SUMO2 (Small ubiquitin-related modifier 2) in Gallus gallus [Q5ZJM9]

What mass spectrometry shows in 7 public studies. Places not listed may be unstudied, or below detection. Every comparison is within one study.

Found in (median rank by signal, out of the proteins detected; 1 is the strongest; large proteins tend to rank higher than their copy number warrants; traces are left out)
midbrain [rank 100 of 5800 (1 study)]
brain [rank 450 of 6300 (1 study)]
DT40 cells [rank 690 of 5100 (2 studies, 320 to 1100)]
liver [rank 830 of 3300 (2 studies, 520 to 1100)]
embryonic fibroblasts [rank 810 of 2300 (1 study)]

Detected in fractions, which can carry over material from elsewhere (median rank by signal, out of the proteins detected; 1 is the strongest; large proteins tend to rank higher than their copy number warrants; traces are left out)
DT40 cells, chromatin [rank 200 of 4200 (1 study)]